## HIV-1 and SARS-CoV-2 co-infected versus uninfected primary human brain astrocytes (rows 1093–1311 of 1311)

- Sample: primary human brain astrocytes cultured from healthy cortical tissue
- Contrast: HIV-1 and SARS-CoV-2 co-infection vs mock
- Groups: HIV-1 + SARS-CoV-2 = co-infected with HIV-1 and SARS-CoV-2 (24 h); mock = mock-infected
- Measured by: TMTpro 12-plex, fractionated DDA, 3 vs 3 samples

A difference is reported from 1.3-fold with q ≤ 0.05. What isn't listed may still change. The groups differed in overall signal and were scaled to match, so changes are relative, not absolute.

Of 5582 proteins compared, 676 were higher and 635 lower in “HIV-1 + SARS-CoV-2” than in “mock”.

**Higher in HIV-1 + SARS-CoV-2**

| gene | protein name | fold change | consistent replicates | q |
| --- | --- | --- | --- | --- |
| CDH11 | Cadherin-11 | 1.4-fold | 3/3 | 0.03 |
| SNRPD3 | Small nuclear ribonucleoprotein Sm D3 | 1.4-fold | 3/3 | 0.03 |
| DNAJC17 | DnaJ homolog subfamily C member 17 | 1.4-fold | 3/3 | 0.02 |
| FAM50A | Protein FAM50A | 1.4-fold | 3/3 | 0.02 |
| EMC10 | ER membrane protein complex subunit 10 | 1.4-fold | 3/3 | 0.02 |
| DDA1 | DET1- and DDB1-associated protein 1 | 1.4-fold | 3/3 | 0.04 |
| CISD1 | CDGSH iron-sulfur domain-containing protein 1 | 1.4-fold | 3/3 | 0.03 |
| POLR2C | DNA-directed RNA polymerase II subunit RPB3 | 1.4-fold | 3/3 | 0.01 |
| CDC42EP4 | Cdc42 effector protein 4 | 1.4-fold | 3/3 | 0.03 |
| ALDH1L1 | Cytosolic 10-formyltetrahydrofolate dehydrogenase | 1.4-fold | 3/3 | 0.04 |
| GK | Glycerol kinase | 1.4-fold | 3/3 | 0.04 |
| DDAH1 | N(G),N(G)-dimethylarginine dimethylaminohydrolase 1 | 1.4-fold | 3/3 | 0.02 |
| REXO4 | RNA exonuclease 4 | 1.4-fold | 3/3 | 0.02 |
| IGF1R | Insulin-like growth factor 1 receptor | 1.4-fold | 3/3 | 0.04 |
| CASP7 | Caspase-7 | 1.4-fold | 3/3 | 0.05 |
| NDUFB7 | NADH dehydrogenase [ubiquinone] 1 beta subcomplex subunit 7 | 1.4-fold | 3/3 | 0.02 |
| UTP3 | Something about silencing protein 10 | 1.4-fold | 3/3 | 0.02 |
| SDF4 | 45 kDa calcium-binding protein | 1.4-fold | 3/3 | 0.03 |
| CALR | Calreticulin | 1.4-fold | 3/3 | 0.04 |
| ZHX2 | Zinc fingers and homeoboxes protein 2 | 1.4-fold | 3/3 | 0.02 |
| RNPS1 | RNA-binding protein with serine-rich domain 1 | 1.4-fold | 3/3 | 0.02 |
| SELENOH | Selenoprotein H | 1.4-fold | 3/3 | 0.04 |
| PTGES3 | Prostaglandin E synthase 3 | 1.4-fold | 3/3 | 0.02 |
| GLG1 | Golgi apparatus protein 1 | 1.4-fold | 3/3 | 0.02 |
| PHF3 | PHD finger protein 3 | 1.4-fold | 3/3 | 0.02 |
| PRDX3 | Thioredoxin-dependent peroxide reductase, mitochondrial | 1.4-fold | 3/3 | 0.02 |
| PHF14 | PHD finger protein 14 | 1.4-fold | 3/3 | 0.03 |
| CPM | Carboxypeptidase M | 1.3-fold | 3/3 | 0.03 |
| NDUFB10 | NADH dehydrogenase [ubiquinone] 1 beta subcomplex subunit 10 | 1.3-fold | 3/3 | 0.04 |
| SF3B6 | Splicing factor 3B subunit 6 | 1.3-fold | 3/3 | 0.02 |
| LSM8 | U6 snRNA-associated Sm-like protein LSm8 | 1.3-fold | 3/3 | 0.02 |
| MRPL11 | Large ribosomal subunit protein uL11m | 1.3-fold | 3/3 | 0.02 |
| BOD1L1 | Biorientation of chromosomes in cell division protein 1-like 1 | 1.3-fold | 3/3 | 0.04 |
| ANGPT1 | Angiopoietin-1 | 1.3-fold | 3/3 | 0.05 |
| SAE1 | SUMO-activating enzyme subunit 1 | 1.3-fold | 3/3 | 0.02 |
| UBE2I | SUMO-conjugating enzyme UBC9 | 1.3-fold | 3/3 | 0.02 |
| API5 | Apoptosis inhibitor 5 | 1.3-fold | 3/3 | 0.02 |
| SGSH | N-sulphoglucosamine sulphohydrolase | 1.3-fold | 3/3 | 0.03 |
| MRPL23 | Large ribosomal subunit protein uL23m | 1.3-fold | 3/3 | 0.04 |
| CWC15 | Spliceosome-associated protein CWC15 homolog | 1.3-fold | 3/3 | 0.03 |
| IRF2BPL | Probable E3 ubiquitin-protein ligase IRF2BPL | 1.3-fold | 3/3 | 0.02 |
| EXTL3 | Exostosin-like 3 | 1.3-fold | 3/3 | 0.04 |
| ATP5IF1 | ATPase inhibitor, mitochondrial | 1.3-fold | 3/3 | 0.02 |
| EHMT2 | Histone-lysine N-methyltransferase EHMT2 | 1.3-fold | 3/3 | 0.02 |
| FKBP8 | Peptidyl-prolyl cis-trans isomerase FKBP8 | 1.3-fold | 3/3 | 0.02 |
| HEBP1 | Heme-binding protein 1 | 1.3-fold | 3/3 | 0.02 |
| ADNP | Activity-dependent neuroprotector homeobox protein | 1.3-fold | 3/3 | 0.02 |
| NUP54 | Nucleoporin p54 | 1.3-fold | 3/3 | 0.03 |
| NCOR1 | Nuclear receptor corepressor 1 | 1.3-fold | 3/3 | 0.04 |
| CNTNAP1 | Contactin-associated protein 1 | 1.3-fold | 3/3 | 0.03 |
| FAT3 | Protocadherin Fat 3 | 1.3-fold | 3/3 | 0.05 |
| NEFM | Neurofilament medium polypeptide | 1.3-fold | 3/3 | 0.04 |
| CHMP4B | Charged multivesicular body protein 4b | 1.3-fold | 3/3 | 0.02 |
| IWS1 | Protein IWS1 homolog | 1.3-fold | 3/3 | 0.02 |
| MRPS16 | Small ribosomal subunit protein bS16m | 1.3-fold | 3/3 | 0.02 |
| ZC3H14 | Zinc finger CCCH domain-containing protein 14 | 1.3-fold | 3/3 | 0.04 |
| UST | Uronyl 2-sulfotransferase | 1.3-fold | 3/3 | 0.05 |
| CNPY2 | Protein canopy homolog 2 | 1.3-fold | 3/3 | 0.03 |
| PEF1 | Peflin | 1.3-fold | 3/3 | 0.03 |
| CDC73 | Parafibromin | 1.3-fold | 3/3 | 0.02 |
| NDUFA12 | NADH dehydrogenase [ubiquinone] 1 alpha subcomplex subunit 12 | 1.3-fold | 3/3 | 0.03 |
| ARID1B | AT-rich interactive domain-containing protein 1B | 1.3-fold | 3/3 | 0.03 |
| BAZ2A | Bromodomain adjacent to zinc finger domain protein 2A | 1.3-fold | 3/3 | 0.04 |
| SFSWAP | Splicing factor, suppressor of white-apricot homolog | 1.3-fold | 3/3 | 0.04 |
| PRKACG | cAMP-dependent protein kinase catalytic subunit gamma | 1.3-fold | 3/3 | 0.04 |
| CRIM1 | Cysteine-rich motor neuron 1 protein | 1.3-fold | 3/3 | 0.04 |
| SLU7 | Pre-mRNA-splicing factor SLU7 | 1.3-fold | 3/3 | 0.03 |
| THOC1 | THO complex subunit 1 | 1.3-fold | 3/3 | 0.02 |
| ACTR5 | Actin-related protein 5 | 1.3-fold | 3/3 | 0.05 |
| SLC39A14 | Metal cation symporter ZIP14 | 1.3-fold | 3/3 | 0.03 |
| MRPL46 | Large ribosomal subunit protein mL46 | 1.3-fold | 3/3 | 0.02 |
| RBBP6 | E3 ubiquitin-protein ligase RBBP6 | 1.3-fold | 3/3 | 0.04 |
| MECP2 | Methyl-CpG-binding protein 2 | 1.3-fold | 3/3 | 0.03 |
| RNF114 | E3 ubiquitin-protein ligase RNF114 | 1.3-fold | 3/3 | 0.03 |
| DCK | Deoxycytidine kinase | 1.3-fold | 3/3 | 0.03 |
| MRPL41 | Large ribosomal subunit protein mL41 | 1.3-fold | 3/3 | 0.04 |
| NAA40 | N-alpha-acetyltransferase 40 | 1.3-fold | 3/3 | 0.04 |
| HS1BP3 | HCLS1-binding protein 3 | 1.3-fold | 3/3 | 0.03 |
| HNRNPF | Heterogeneous nuclear ribonucleoprotein F | 1.3-fold | 3/3 | 0.02 |
| GRSF1 | G-rich sequence factor 1 | 1.3-fold | 3/3 | 0.04 |
| GRPEL1 | GrpE protein homolog 1, mitochondrial | 1.3-fold | 3/3 | 0.03 |
| MRPS23 | Small ribosomal subunit protein mS23 | 1.3-fold | 3/3 | 0.03 |
| MSI2 | RNA-binding protein Musashi homolog 2 | 1.3-fold | 3/3 | 0.04 |
| RPP25L | Ribonuclease P protein subunit p25-like protein | 1.3-fold | 3/3 | 0.03 |
| TMCO1 | Calcium load-activated calcium channel | 1.3-fold | 3/3 | 0.02 |
| PKP1 | Plakophilin-1 | 1.3-fold | 3/3 | 0.04 |
| CCDC127 | Coiled-coil domain-containing protein 127 | 1.3-fold | 3/3 | 0.02 |
| CDKN2AIP | CDKN2A-interacting protein | 1.3-fold | 3/3 | 0.02 |
| MRPL12 | Large ribosomal subunit protein bL12m | 1.3-fold | 3/3 | 0.03 |
| SUPT16H | FACT complex subunit SPT16 | 1.3-fold | 3/3 | 0.03 |
| CPD | Carboxypeptidase D | 1.3-fold | 3/3 | 0.03 |
| ATP5PO | ATP synthase peripheral stalk subunit OSCP, mitochondrial | 1.3-fold | 3/3 | 0.04 |
| LEO1 | RNA polymerase-associated protein LEO1 | 1.3-fold | 3/3 | 0.04 |
| BUD31 | Protein BUD31 homolog | 1.3-fold | 3/3 | 0.03 |
| SON | Protein SON | 1.3-fold | 3/3 | 0.03 |
| CADM1 | Cell adhesion molecule 1 | 1.3-fold | 3/3 | 0.02 |
| RFC4 | Replication factor C subunit 4 | 1.3-fold | 3/3 | 0.03 |
| MEGF8 | Multiple epidermal growth factor-like domains protein 8 | 1.3-fold | 3/3 | 0.04 |
| UQCRQ | Cytochrome b-c1 complex subunit 8 | 1.3-fold | 3/3 | 0.04 |
| MAT2B | Methionine adenosyltransferase 2 subunit beta | 1.3-fold | 3/3 | 0.02 |
| POR | NADPH--cytochrome P450 reductase | 1.3-fold | 3/3 | 0.04 |
| NDUFV2 | NADH dehydrogenase [ubiquinone] flavoprotein 2, mitochondrial | 1.3-fold | 3/3 | 0.02 |
| SUPT4H1 | Transcription elongation factor SPT4 | 1.3-fold | 3/3 | 0.02 |
| TRMT1 | tRNA (guanine(26)-N(2))-dimethyltransferase | 1.3-fold | 3/3 | 0.03 |
| PGRMC1 | Membrane-associated progesterone receptor component 1 | 1.3-fold | 3/3 | 0.04 |
| PLD1 | Phospholipase D1 | 1.3-fold | 3/3 | 0.04 |
| MBD2 | Methyl-CpG-binding domain protein 2 | 1.3-fold | 3/3 | 0.04 |
| CCAR2 | Cell cycle and apoptosis regulator protein 2 | 1.3-fold | 3/3 | 0.04 |
| STEAP2 | Metalloreductase STEAP2 | 1.3-fold | 3/3 | 0.03 |
| TSKU | Tsukushi | 1.3-fold | 3/3 | 0.05 |
| MEAF6 | Chromatin modification-related protein MEAF6 | 1.3-fold | 3/3 | 0.05 |
| MRPL38 | Large ribosomal subunit protein mL38 | 1.3-fold | 3/3 | 0.03 |
| METTL14 | N(6)-adenosine-methyltransferase non-catalytic subunit METTL14 | 1.3-fold | 3/3 | 0.02 |
| U2SURP | U2 snRNP-associated SURP motif-containing protein | 1.3-fold | 3/3 | 0.04 |
| ANAPC7 | Anaphase-promoting complex subunit 7 | 1.3-fold | 3/3 | 0.04 |
| SLC38A1 | Sodium-coupled neutral amino acid symporter 1 | 1.3-fold | 3/3 | 0.04 |
| DHRS4 | Dehydrogenase/reductase SDR family member 4 | 1.3-fold | 3/3 | 0.02 |
| EBNA1BP2 | Probable rRNA-processing protein EBP2 | 1.3-fold | 3/3 | 0.05 |
| SUGP1 | SURP and G-patch domain-containing protein 1 | 1.3-fold | 3/3 | 0.04 |
| MRPS25 | Small ribosomal subunit protein mS25 | 1.3-fold | 3/3 | 0.02 |
| GABPA | GA-binding protein alpha chain | 1.3-fold | 3/3 | 0.03 |
| TMEM201 | Transmembrane protein 201 | 1.3-fold | 3/3 | 0.04 |
| ZFR | Zinc finger RNA-binding protein | 1.3-fold | 3/3 | 0.04 |
| TOE1 | Target of EGR1 protein 1 | 1.3-fold | 3/3 | 0.05 |
| CANX | Calnexin | 1.3-fold | 3/3 | 0.04 |
| LDAH | Lipid droplet-associated hydrolase | 1.3-fold | 3/3 | 0.03 |
| ANP32E | Acidic leucine-rich nuclear phosphoprotein 32 family member E | 1.3-fold | 3/3 | 0.03 |
| VTI1A | Vesicle transport through interaction with t-SNAREs homolog 1A | 1.3-fold | 3/3 | 0.03 |
| WDR12 | Ribosome biogenesis protein WDR12 | 1.3-fold | 3/3 | 0.04 |
| PLPBP | Pyridoxal phosphate homeostasis protein | 1.3-fold | 3/3 | 0.04 |

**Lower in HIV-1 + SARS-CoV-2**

| gene name | name | fold change | consistent replicates | q |
| --- | --- | --- | --- | --- |
| DERL2 | Derlin-2 | 1.3-fold | 3/3 | 0.03 |
| RTN2 | Reticulon-2 | 1.3-fold | 3/3 | 0.02 |
| PPP1R18 | Phostensin | 1.3-fold | 3/3 | 0.02 |
| DOP1B | Protein DOP1B | 1.3-fold | 3/3 | 0.04 |
| APOBEC3C | DNA dC->dU-editing enzyme APOBEC-3C | 1.3-fold | 3/3 | 0.04 |
| EIF4H | Eukaryotic translation initiation factor 4H | 1.3-fold | 3/3 | 0.02 |
| PLS3 | Plastin-3 | 1.3-fold | 3/3 | 0.04 |
| CA2 | Carbonic anhydrase 2 | 1.3-fold | 3/3 | 0.05 |
| FHOD1 | FH1/FH2 domain-containing protein 1 | 1.3-fold | 3/3 | 0.03 |
| RPL30 | Large ribosomal subunit protein eL30 | 1.3-fold | 3/3 | 0.02 |
| MYDGF | Myeloid-derived growth factor | 1.3-fold | 3/3 | 0.03 |
| MYO1F | Unconventional myosin-If | 1.3-fold | 3/3 | 0.04 |
| ISOC2 | Isochorismatase domain-containing protein 2 | 1.3-fold | 3/3 | 0.02 |
| CDC42EP2 | Cdc42 effector protein 2 | 1.3-fold | 3/3 | 0.05 |
| AP2B1 | AP-2 complex subunit beta | 1.3-fold | 3/3 | 0.02 |
| EXT1 | Exostosin-1 | 1.3-fold | 3/3 | 0.04 |
| ME1 | NADP-dependent malic enzyme | 1.3-fold | 3/3 | 0.02 |
| ATP6V1A | V-type proton ATPase catalytic subunit A | 1.3-fold | 3/3 | 0.04 |
| UBA6 | Ubiquitin-like modifier-activating enzyme 6 | 1.3-fold | 3/3 | 0.02 |
| RPL6 | Large ribosomal subunit protein eL6 | 1.3-fold | 3/3 | 0.03 |
| RTN1 | Reticulon-1 | 1.3-fold | 3/3 | 0.04 |
| PGD | 6-phosphogluconate dehydrogenase, decarboxylating | 1.3-fold | 3/3 | 0.02 |
| GNPDA1 | Glucosamine-6-phosphate deaminase 1 | 1.3-fold | 3/3 | 0.02 |
| MTMR1 | Phosphatidylinositol-3-phosphate phosphatase MTMR1 | 1.3-fold | 3/3 | 0.02 |
| QPCTL | Glutaminyl-peptide cyclotransferase-like protein | 1.3-fold | 3/3 | 0.05 |
| PLOD3 | Multifunctional procollagen lysine hydroxylase and glycosyltransferase LH3 | 1.3-fold | 3/3 | 0.03 |
| ASCC1 | Activating signal cointegrator 1 complex subunit 1 | 1.3-fold | 3/3 | 0.04 |
| RPL7 | Large ribosomal subunit protein uL30 | 1.3-fold | 3/3 | 0.02 |
| ABLIM1 | Actin-binding LIM protein 1 | 1.3-fold | 3/3 | 0.02 |
| ABCF3 | ATP-binding cassette sub-family F member 3 | 1.3-fold | 3/3 | 0.03 |
| CYP51A1 | Lanosterol 14-alpha demethylase | 1.3-fold | 3/3 | 0.03 |
| HINT3 | Adenosine 5'-monophosphoramidase HINT3 | 1.3-fold | 3/3 | 0.04 |
| PCBP4 | Poly(rC)-binding protein 4 | 1.3-fold | 3/3 | 0.03 |
| MICALL2 | MICAL-like protein 2 | 1.3-fold | 3/3 | 0.04 |
| GALNT7 | N-acetylgalactosaminyltransferase 7 | 1.3-fold | 3/3 | 0.03 |
| MOGS | Mannosyl-oligosaccharide glucosidase | 1.3-fold | 3/3 | 0.03 |
| GPSM1 | G-protein-signaling modulator 1 | 1.3-fold | 3/3 | 0.04 |
| TRIM25 | E3 ubiquitin/ISG15 ligase TRIM25 | 1.3-fold | 3/3 | 0.03 |
| TARS1 | Threonine--tRNA ligase 1, cytoplasmic | 1.3-fold | 3/3 | 0.03 |
| PIK3R4 | Phosphoinositide 3-kinase regulatory subunit 4 | 1.3-fold | 3/3 | 0.03 |
| CERS6 | Ceramide synthase 6 | 1.3-fold | 3/3 | 0.03 |
| GCN1 | Stalled ribosome sensor GCN1 | 1.3-fold | 3/3 | 0.03 |
| AP1M1 | AP-1 complex subunit mu-1 | 1.3-fold | 3/3 | 0.03 |
| EFL1 | Elongation factor-like GTPase 1 | 1.3-fold | 3/3 | 0.05 |
| RRAGA | Ras-related GTP-binding protein A | 1.3-fold | 3/3 | 0.02 |
| DIP2C | Disco-interacting protein 2 homolog C | 1.3-fold | 3/3 | 0.04 |
| SMPD1 | Sphingomyelin phosphodiesterase | 1.3-fold | 3/3 | 0.02 |
| RPL37A | Large ribosomal subunit protein eL43 | 1.3-fold | 3/3 | 0.02 |
| MAP4 | Microtubule-associated protein 4 | 1.3-fold | 3/3 | 0.05 |
| GAPDH | Glyceraldehyde-3-phosphate dehydrogenase | 1.3-fold | 3/3 | 0.02 |
| FUCA2 | Plasma alpha-L-fucosidase | 1.3-fold | 3/3 | 0.03 |
| MAPK9 | Mitogen-activated protein kinase 9 | 1.3-fold | 3/3 | 0.04 |
| DRG2 | Developmentally-regulated GTP-binding protein 2 | 1.3-fold | 3/3 | 0.03 |
| ATP6V1H | V-type proton ATPase subunit H | 1.3-fold | 3/3 | 0.02 |
| VKORC1L1 | Vitamin K epoxide reductase complex subunit 1-like protein 1 | 1.3-fold | 3/3 | 0.04 |
| SEPTIN2 | Septin-2 | 1.3-fold | 3/3 | 0.05 |
| CASP3 | Caspase-3 | 1.3-fold | 3/3 | 0.05 |
| DOCK5 | Dedicator of cytokinesis protein 5 | 1.3-fold | 3/3 | 0.05 |
| MAP1A | Microtubule-associated protein 1A | 1.3-fold | 3/3 | 0.02 |
| NCLN | BOS complex subunit NCLN | 1.3-fold | 3/3 | 0.02 |
| SNX7 | Sorting nexin-7 | 1.3-fold | 3/3 | 0.04 |
| FECH | Ferrochelatase, mitochondrial | 1.3-fold | 3/3 | 0.02 |
| RAB10 | Ras-related protein Rab-10 | 1.3-fold | 3/3 | 0.05 |
| GNB2 | Guanine nucleotide-binding protein G(I)/G(S)/G(T) subunit beta-2 | 1.3-fold | 3/3 | 0.04 |
| SLC20A2 | Sodium-dependent phosphate transporter 2 | 1.3-fold | 3/3 | 0.05 |
| SYAP1 | Synapse-associated protein 1 | 1.3-fold | 3/3 | 0.03 |
| SEC22B | Vesicle-trafficking protein SEC22b | 1.3-fold | 3/3 | 0.03 |
| RPL22L1 | Ribosomal protein eL22-like | 1.3-fold | 3/3 | 0.05 |
| PPIP5K2 | Inositol hexakisphosphate and diphosphoinositol-pentakisphosphate kinase 2 | 1.3-fold | 3/3 | 0.04 |
| EEF1A1 | Elongation factor 1-alpha 1 | 1.3-fold | 3/3 | 0.02 |
| RRAGC | Ras-related GTP-binding protein C | 1.3-fold | 3/3 | 0.02 |
| LGALS1 | Galectin-1 | 1.3-fold | 3/3 | 0.03 |
| TLCD3A | TLC domain-containing protein 3A | 1.3-fold | 3/3 | 0.03 |
| HADHA | Trifunctional enzyme subunit alpha, mitochondrial | 1.3-fold | 3/3 | 0.03 |
| GDE1 | Glycerophosphodiester phosphodiesterase 1 | 1.3-fold | 3/3 | 0.02 |
| RPL34 | Large ribosomal subunit protein eL34 | 1.3-fold | 3/3 | 0.03 |
| RFTN1 | Raftlin | 1.3-fold | 3/3 | 0.04 |
| RAB6A | Ras-related protein Rab-6A | 1.3-fold | 3/3 | 0.03 |
| RPS11 | Small ribosomal subunit protein uS17 | 1.3-fold | 3/3 | 0.04 |
| HM13 | Signal peptide peptidase | 1.3-fold | 3/3 | 0.03 |
| USO1 | General vesicular transport factor p115 | 1.3-fold | 3/3 | 0.04 |
| LTBP2 | Latent-transforming growth factor beta-binding protein 2 | 1.3-fold | 3/3 | 0.02 |
| COPB1 | Coatomer subunit beta | 1.3-fold | 3/3 | 0.04 |
| UBQLN2 | Ubiquilin-2 | 1.3-fold | 3/3 | 0.03 |
| RPS9 | Small ribosomal subunit protein uS4 | 1.3-fold | 3/3 | 0.03 |
| ARL8A | ADP-ribosylation factor-like protein 8A | 1.3-fold | 3/3 | 0.05 |
| CAST | Calpastatin | 1.3-fold | 3/3 | 0.03 |
| AKT1 | RAC-alpha serine/threonine-protein kinase | 1.3-fold | 3/3 | 0.03 |
| B4GALT7 | Beta-1,4-galactosyltransferase 7 | 1.3-fold | 3/3 | 0.03 |